**cldni, Claudin, Danio rerio [Q90XR6]**

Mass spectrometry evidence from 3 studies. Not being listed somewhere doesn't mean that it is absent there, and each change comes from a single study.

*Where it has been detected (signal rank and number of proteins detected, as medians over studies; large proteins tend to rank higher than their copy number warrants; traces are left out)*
endothelial cells  no. 600 of 2000 (1 study)
sperm  no. 3000 of 4700 (1 study)
larval trunk  no. 3600 of 5700 (1 study)